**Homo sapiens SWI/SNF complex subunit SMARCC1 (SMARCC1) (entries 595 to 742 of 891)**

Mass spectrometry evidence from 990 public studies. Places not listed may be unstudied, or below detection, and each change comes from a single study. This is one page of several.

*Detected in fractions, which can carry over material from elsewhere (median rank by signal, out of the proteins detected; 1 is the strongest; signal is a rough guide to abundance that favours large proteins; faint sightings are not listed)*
* HEK293 cells, nucleoplasm [rank 340 of 3700 (2 studies, 330 to 360)]
* naive pluripotent stem cells, chromatin [rank 430 of 5600 (1 study)]
* kidney organoids, cellular fraction [rank 380 of 4100 (1 study)]
* HD-MB03 cells, nucleus [rank 270 of 2200 (1 study)]
* HEK293 cells, Sarkosyl-soluble fraction [rank 350 of 3300 (1 study)]
* HAP1 cells, nucleus [rank 310 of 2400 (1 study)]
* U2OS cells, microtubule-enriched residue [rank 350 of 2800 (1 study)]
* U2OS cells, nucleus [rank 360 of 3100 (1 study)]
* HCT116 cells, nucleus [rank 410 of 3100 (4 studies, 200 to 510)]
* HEK293 cells, chromatin [rank 540 of 4500 (1 study)]
* HEK293T cells, REEP5-positive ER membrane vesicles [rank 500 of 3700 (1 study)]
* HEK293T cells, FUS droplets [rank 410 of 2400 (1 study)]
* Jurkat cells, nucleus [rank 370 of 1900 (1 study)]
* K562 cells, NP-40-soluble fraction [rank 650 of 5400 (1 study)]
* NCCIT cells, membranes [rank 550 of 3400 (1 study)]
* BLaER1 cells, chromatin [rank 730 of 4800 (1 study)]
* RS4;11 cells, cell surface [rank 550 of 2600 (1 study)]
* pancreatic cancer cell lines, nucleus [rank 570 of 2800 (1 study)]
* Jurkat cells, extracellular vesicles [rank 630 of 3100 (2 studies, 460 to 790)]
* foreskin fibroblasts, nucleus [rank 800 of 4500 (1 study)]
* SEM cells, cell surface [rank 590 of 2400 (1 study)]
* MDA-MB-231 cells, mitochondria [rank 580 of 2100 (1 study)]
* BV-173 cells, cell surface [rank 660 of 2500 (1 study)]
* EBV B lymphoblastoid cells, cell surface [rank 740 of 2700 (1 study)]
* kidney organoids, extracellular matrix [rank 860 of 3500 (1 study)]
* BEAS-2B cells, nucleus [rank 860 of 3600 (1 study)]
* KM12L4a cells, culture medium [rank 820 of 2700 (1 study)]
* SU-DHL-5 cells, chromatin [rank 970 of 3400 (1 study)]
* iPSC-derived cardiac fibroblast matrix, decellularized extracellular matrix [rank 1300 of 5700 (1 study)]
* rhabdomyosarcoma cells, membranes [rank 1200 of 4500 (1 study)]
* HEK293F cells, cytoplasm [rank 1500 of 5700 (1 study)]
* glioblastoma cells, mitochondria-associated membranes [rank 2100 of 7500 (1 study)]

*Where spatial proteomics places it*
* nucleus [NCI-H1568 cells, U2OS cells, HEK293 cells, SGBS preadipocytes, HCT116 cells]
* chromatin [THP-1 cells, CFBE41o- cells]

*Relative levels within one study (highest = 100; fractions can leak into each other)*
* bone cancer cell lines 100, esophagus cancer cell lines 46, autonomic ganglia cancer cell lines 45, haematopoietic and lymphoid cancer cell lines 44, down to kidney cancer cell lines 13
* Kupffer cells 100, liver sinusoidal endothelial cells 87, hepatic stellate cells 28, hepatocytes 10
* embryoid bodies 100, induced pluripotent stem cells 78, foreskin fibroblasts 40
* induced pluripotent stem cells 100, HT-29 cells 61, RKO cells 53
* embryoid bodies 100, embryonic stem cells 93, foreskin fibroblasts 45
* embryonic stem cells 100, embryoid bodies 95, foreskin fibroblasts 51
* SEM cells cell surface 100, RS4;11 cells cell surface 95, BV-173 cells cell surface 75, EBV B lymphoblastoid cells cell surface 74, down to TOM-1 cells cell surface 31
* THP-1 cells 100, EOL-1 cells 86, KG-1a cells 81, U-937 cells 78, down to ML-2 cells 22
* RPMI-7951 cells 100, A375 cells 90, G-361 cells 52, SH-4 cells 42, down to SK-MEL-3 cells 34
* MOLT-13 cells 100, KARPAS-45 cells 93, RPMI-8402 cells 90, Jurkat cells 84, down to TALL-104 cells 40
* KYSE-270 cells 100, SU.86.86 cells 84, COR-L24 cells 52, TT cells 48
* embryonic stem cells 100, 2102Ep cells 41, foreskin fibroblasts 9
* induced pluripotent stem cells 100, iPSC-derived endothelial cells 14, HUVEC 6
* Jurkat cells 100, HEK293T cells 61, SK-N-AS cells 44, CAL-33 cells 42
* HEK293T cells 100, HCT116 cells 78, U2OS cells 67, RPE1 cells 45
* HuH-6 cells 100, Huh7 cells 98, HLE cells 92, HepG2 cells 92, down to SNU-387 cells 27
* Jurkat cells 100, K562 cells 84, BLM cells 76, SK-MEL-2 cells 60, down to MCF7 cells 28
* PANC-1 cells 100, HPAC cells 68, Panc 10.05 cells 65, SW1990 cells 59, down to AsPC-1 cells 22
* Jurkat cells 100, K562 cells 58, GAMG cells 54, HEK293 cells 47, down to RKO cells 19
* Huh-6 cells 100, Huh7 cells 98, HLE cells 92, HepG2 cells 91, down to SNU-387 cells 27
* fractions of neural stem cells: nucleus 100, whole 21, cytosol 8
* fractions of MDA-MB-231 cells: large extracellular vesicles 100, small extracellular vesicles 27, motile vesicles 24, blebbisomes 12

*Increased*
* SARS-CoV-2 infection vs mock [primary human brain astrocytes cultured from healthy cortical tissue]: 1.3× (n=3)
* HIV-1 and SARS-CoV-2 co-infection vs mock [primary human brain astrocytes cultured from healthy cortical tissue]: 1.5× (n=3)
* EBV infection (2 days) vs uninfected [primary B cells isolated from human peripheral blood and cultured]: 1.7× (n=3)
* EBV infection (4 days) vs uninfected [primary B cells isolated from human peripheral blood and cultured]: 1.9× (n=3)
* EBV infection (7 days) vs uninfected [primary B cells isolated from human peripheral blood and cultured]: 1.9× (n=3)
* EBV infection (14 days) vs uninfected [primary B cells isolated from human peripheral blood and cultured]: 1.6× (n=3)
* EBV infection (28 days) vs uninfected [primary B cells isolated from human peripheral blood and cultured]: 1.5× (n=3)
* triple-negative breast tumor vs matched adjacent non-tumor tissue [surgically resected breast tissue from patients with triple-negative breast cancer]: 1.6× (n=9)
* BT-549 triple-negative breast cancer cells vs non-tumorigenic MCF-10A cells [human BT-549 breast cancer cells vs human MCF-10A breast epithelial cells]: 4× (n=9)
* 3D culture vs 2D culture [human C3A hepatocellular carcinoma cells]: 1.8× (n=3)
* primary colorectal cancer tumour vs normal colon tissue [formalin-fixed paraffin-embedded tissue from colorectal cancer patients]: 1.7× (n=16)
* colorectal cancer tumor vs adjacent normal tissue [colon tissue from colorectal cancer patients]: 1.9× (n=45)
* neoplastic parenchyma vs histologically healthy acinar parenchyma [microdissected parenchymal regions of pancreas from pancreatic ductal adenocarcinoma patients]: 5.2× (n=9)
* p53 signature vs FOXJ1-negative epithelium [laser-microdissected epithelial cells from human fallopian tube lesions and high-grade serous carcinoma]: 1.7× (n=5)
* invasive carcinoma vs FOXJ1-negative epithelium [laser-microdissected epithelial cells from human fallopian tube lesions and high-grade serous carcinoma]: 2.2× (n=6)
* YME1L siRNA vs control siRNA, in wild type [mitochondria isolated from human HEK293 cells]: 1.7× (n=3)
* MG132 vs DMSO in complete medium [human HEK293T cells]: 1.7× (n=4)
* MLN4924 vs DMSO in complete medium [human HEK293T cells]: 2.2× (n=4)
* HNF4A DNA-binding domain deletion vs wild type, at day 9 [hepatic progenitor cells (day 9 of differentiation) derived from human embryonic stem cells]: 2.1× (n=4)
* HNF4A DNA-binding domain deletion vs wild type, at day 16 [immature hepatocytes (day 16 of differentiation) derived from human embryonic stem cells]: 4.4× (n=4)
* HCMV infection (72 h) vs mock, in wild-type cells [human HFF-1 foreskin fibroblasts]: 1.6× (n=4)
* HCMV infection (72 h) vs mock, in ZAP knockout cells [human HFF-1 foreskin fibroblasts]: 2× (n=4)
* FAM134A/B/C, TEX264 and CCPG1 quintuple knockout vs wild type [day-12 induced neurons derived from human H9 embryonic stem cells]: 1.3× (n=3)
* CCPG1 loss added to FAM134A/B/C and TEX264 quadruple knockout (quintuple vs quadruple knockout) [day-12 induced neurons derived from human H9 embryonic stem cells]: 1.4× (n=3)
* iPSC 201B7 vs parental dermal fibroblasts [human induced pluripotent stem cells 201B7 vs human dermal fibroblasts HDF1388 in culture]: 9.2× (n=3)
* lesional vs non-lesional skin of psoriasis patients [laser-microdissected inner epidermis (excluding stratum corneum) of human skin biopsies]: 1.5× (n=8)
* HSV-1 (MOI 1, 5 days) vs mock infection [human iPSC-derived (KOLF2.1J) neurons differentiated for 21 days]: 1.6× (n=3)
* hepatocellular carcinoma tumor vs adjacent non-tumor tissue [liver tissue from patients with hepatocellular carcinoma]: 4.8× (n=124)
* squamous cell carcinoma vs adenocarcinoma [early-stage non-small cell lung cancer tumours]: 1.4× (n=32)
* large cell neuroendocrine carcinoma vs adenocarcinoma [early-stage non-small cell lung cancer tumours]: 2.3× (n=10)
* wild-type COX4I1 cDNA vs empty vector [mitochondria isolated from COX4I1-knockout human MOLM-13 leukemia cells]: 1.7× (n=3)
* fragile X syndrome vs control [neurons differentiated from human pluripotent stem cells]: 1.5× (n=4)
* TNF plus cycloheximide (24 h) vs before treatment [culture supernatant of human THP-1 cells]: 2× (n=4)
* TNF plus Smac mimetic plus IDN-6556 (7 h) vs untreated [culture supernatant of human U937 cells]: 2.3× (n=4)

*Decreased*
* 6 Gy irradiation (48 h) vs untreated, in PBRM1 knockout cells [human 1BR3-hTERT immortalized fibroblasts]: 1.9× (n=2)
* tunicamycin vs untreated, in parental cells [human A375 melanoma cells]: 2.2× (n=3, technical repeats)
* IFNα (500 U/ml, 16 h) vs no IFNα, in V5-EGFP expressing cells [human A549 cells expressing doxycycline-induced V5-tagged proteins]: 1.8× (n=3)
* bleomycin (60 ug/mL, 72 h) vs DMSO control [human A549 lung adenocarcinoma cells]: 1.9× (n=5)
* cisplatin vs dimethylformamide vehicle [human A549 lung carcinoma cells]: 1.8× (n=5)
* day 43 vs day 0 of differentiation [human cerebral organoids derived from stem cells]: 1.6× (n=4)
* day 70 vs day 0 of differentiation [human cerebral organoids derived from stem cells]: 2.5× (n=4)
* day 120 vs day 0 of differentiation [human cerebral organoids derived from stem cells]: 2.9× (n=4)
* differentiated cells vs stem cells [differentiated epithelial cells of human colon organoids grown in vitro vs stem cells of human colon organoids grown in vitro]: 1.7× (n=3)
* neurons vs neural progenitor cells [cortical neurons differentiated from human induced pluripotent stem cells vs neural progenitor cells differentiated from human induced pluripotent stem cells]: 1.8× (n=6)
* cortical organoids (IDMA medium) vs undifferentiated iPSCs [10-week cortical organoids differentiated from human induced pluripotent stem cells vs human induced pluripotent stem cells (UCLiOO017-A-1 line)]: 12× (n=3)
* cortical organoids (BrainPhys medium) vs undifferentiated iPSCs [10-week cortical organoids differentiated from human induced pluripotent stem cells vs human induced pluripotent stem cells (UCLiOO017-A-1 line)]: 36× (n=3)
* 3D bioreactor vs 2D plate culture, exomeres [conditioned medium of human DiFi colorectal cancer cells]: quantified only in Exomere 2D (n=3)
* 3D bioreactor vs 2D plate culture, supermeres [conditioned medium of human DiFi colorectal cancer cells]: quantified only in Supermere 2D (n=3)
* 5 µM FRB44 vs untreated [patient-derived GNS166 glioma stem cells cultured as adherent neural stem cell cultures]: 2.2× (n=4)
* 5 µM FRB56 vs untreated [patient-derived GNS166 glioma stem cells cultured as adherent neural stem cell cultures]: 2.2× (n=4)
* YRDC knockdown vs control knockdown, both in high threonine medium [human GSC456 glioblastoma stem cells]: 1.9× (n=4)
* gefitinib-resistant HCC827/GR vs parental HCC827 [human HCC827 lung adenocarcinoma cells]: 1.5× (n=3)
* cysteine-free medium vs complete medium (24 h) [human HEK293T cells]: 1.7× (n=4)
* 14 days on 2D polystyrene vs day 0 [CD34-positive hematopoietic stem cells from mobilized peripheral blood of healthy donors, expanded in vitro]: 1.7× (n=4)
* 14 days on 3D PDMS scaffolds vs day 0 [CD34-positive hematopoietic stem cells from mobilized peripheral blood of healthy donors, expanded in vitro]: 1.7× (n=4)
* day 12 of hepatogenic differentiation vs day 0 undifferentiated [human induced pluripotent stem cells undergoing hepatogenic differentiation]: 2.7× (n=4)
* day 12 of HC3X differentiation vs day 0 undifferentiated [human induced pluripotent stem cells undergoing hepatogenic differentiation]: 3.5× (n=4)
* day 20 of HC3X differentiation vs day 0 undifferentiated [human induced pluripotent stem cells undergoing hepatogenic differentiation]: 3.3× (n=4)
* sodium butyrate (0.5 mM, 5 days) vs undifferentiated [human HL-60 clone 15 cells]: 1.6× (n=4)
* sodium butyrate plus IL-5 (5 days) vs undifferentiated [human HL-60 clone 15 cells]: 1.6× (n=4)
* Torin2 (24 h) vs DMSO [human HMC3 microglial cells]: 1.5× (n=3)
* ionizing radiation-induced senescence vs proliferating cells [human hTERT RPE-1 retinal pigment epithelial cells]: 3.1× (n=4)
* day 7 vs day 0 of differentiation [human imBMEP-A immortalized bone marrow erythroid progenitor cells]: 7.6× (n=8)
* replicative senescent vs proliferative [NP-40-insoluble fraction of human IMR90 lung fibroblasts]: 1.8× (n=4)
* replicative senescent vs proliferative, both ATP-supplemented [NP-40-insoluble fraction of human IMR90 lung fibroblasts]: 1.9× (n=4)
* replicative senescent vs proliferative [NP-40-soluble fraction of human IMR90 lung fibroblasts]: 1.6× (n=4)
* replicative senescent vs proliferative, both ATP-supplemented [NP-40-soluble fraction of human IMR90 lung fibroblasts]: 2× (n=4)
* replicative senescent vs proliferative [total lysate of human IMR90 lung fibroblasts]: 1.7× (n=4)
* Inflachromene (5 days) vs untreated [proliferative early-passage human IMR90 lung fibroblasts]: 2.2× (n=3)
* serum starvation (0.01% FBS, 1 day) vs complete medium [proliferative early-passage human IMR90 lung fibroblasts]: 2.1× (n=3)
* induced hepatocytes vs iPSCs, both control [induced hepatocytes differentiated from human iPSCs in culture vs human induced pluripotent stem cells]: 2.7× (n=5)
* Ngn2-induced neurons (18 days) vs hiPSCs [human hiPSC-derived Ngn2-induced neurons vs human hiPSCs]: 4.2× (n=2)
* day 2 vs day 0 of neuronal differentiation [H9 human embryonic stem cells differentiating into induced neurons by NGN2 induction]: 1.4× (n=2)
* day 4 vs day 0 of neuronal differentiation [H9 human embryonic stem cells differentiating into induced neurons by NGN2 induction]: 1.4× (n=2)
* day 6 vs day 0 of neuronal differentiation [H9 human embryonic stem cells differentiating into induced neurons by NGN2 induction]: 1.3× (n=2)
* day 8 vs day 0 of neuronal differentiation [H9 human embryonic stem cells differentiating into induced neurons by NGN2 induction]: 1.4× (n=2); this study has 2 more such comparisons
* 9 days of differentiation vs undifferentiated iPSCs [human iPSC-derived NGN2-induced glial-free excitatory neurons (igNeurons) differentiated from iPSCs]: 2.6× (n=3)
* day 40 neurons vs undifferentiated iPSCs [human iPSC-derived NGN2-induced glial-free excitatory neurons (igNeurons) differentiated from iPSCs]: quantified only in iPSC day 0 (n=3)
* day 7 of neuronal induction vs undifferentiated iPSCs [human iPSC-derived cells carrying doxycycline-inducible NGN2, cultured feeder-free]: 2.2× (n=3)
* day 14 of neuronal induction vs undifferentiated iPSCs [human iPSC-derived cells carrying doxycycline-inducible NGN2, cultured feeder-free]: 3× (n=3)
* day 60 vs day 5 of maturation, wild type [human iPSC-derived cardiomyocytes]: 7.5× (n=3)
* day 60 vs day 5 of maturation, cTnC D65A mutant [human iPSC-derived cardiomyocytes]: 10× (n=3)
* iPSC-derived endothelial cells (day 21) vs undifferentiated iPSCs [human iPSC-derived endothelial cells vs human induced pluripotent stem cells]: 6.9× (n=3)
* day 17 of differentiation vs day 0 [human induced pluripotent stem cells differentiated into keratinocytes in culture]: 2.3× (n=5)
* day 7 of neuronal differentiation vs undifferentiated iPSCs [human KOLF2.1J iPSCs differentiated into neurons in culture]: 1.7× (n=5)
* day 10 of neuronal differentiation vs undifferentiated iPSCs [human KOLF2.1J iPSCs differentiated into neurons in culture]: 3.8× (n=5)
* day 14 of neuronal differentiation vs undifferentiated iPSCs [human KOLF2.1J iPSCs differentiated into neurons in culture]: 4.9× (n=5)
* day 21 of neuronal differentiation vs undifferentiated iPSCs [human KOLF2.1J iPSCs differentiated into neurons in culture]: 4.9× (n=5)
* day 28 of neuronal differentiation vs undifferentiated iPSCs [human KOLF2.1J iPSCs differentiated into neurons in culture]: 6.8× (n=5)
* day 4 of differentiation vs day 0 iPSCs [human Ff-I01 iPSCs differentiated into hepatocyte-like cells in 2D culture]: 1.5× (n=2)
* day 13 of differentiation vs day 0 iPSCs [human Ff-I01 iPSCs differentiated into hepatocyte-like cells in 2D culture]: 1.7× (n=3)
* day 17 of differentiation vs day 0 iPSCs [human Ff-I01 iPSCs differentiated into hepatocyte-like cells in 2D culture]: 3× (n=2)